Title: Cecal short-chain fatty acids in antibiotic-treated mice infected with C. difficile VPI 10463

After ten days of cefoperazone, an antibiotic that depletes the gut microbiota and makes mice susceptible to Clostridioides difficile, and two days on plain water, mice were infected with the highly toxigenic strain VPI 10463 or mock-infected. Cecal contents were collected 24 hours later and short-chain fatty acids were measured by gas chromatography-mass spectrometry.

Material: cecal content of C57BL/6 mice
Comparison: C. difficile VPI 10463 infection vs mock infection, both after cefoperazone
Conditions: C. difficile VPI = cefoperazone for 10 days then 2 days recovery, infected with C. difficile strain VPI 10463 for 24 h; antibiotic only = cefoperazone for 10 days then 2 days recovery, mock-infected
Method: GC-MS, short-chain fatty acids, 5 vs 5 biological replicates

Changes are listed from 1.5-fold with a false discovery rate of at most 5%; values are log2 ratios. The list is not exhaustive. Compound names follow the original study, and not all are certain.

Of 8 compounds compared, none was higher and 8 lower in “C. difficile VPI” than in “antibiotic only”.

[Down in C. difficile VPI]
name	log2_fold_change	consistent_replicates
Propionic acid	-6.1	5/5
Butyric acid	-3.7	5/5
Valeric acid	-2.2	5/5
Isovaleric acid	-2.2	5/5
Acetic acid	-1.6	5/5
Hexanoic acid	-1.4	5/5
Heptanoic acid	-1.2	5/5
Octanoic acid	-0.9	5/5

All measured acids are lower after infection, with propionate and butyrate falling most steeply and acetate, valerate and the medium-chain acids declining more modestly. A similar decline is seen with strain 630. Each group was housed as a single cage, so cage effects are a possible contributor.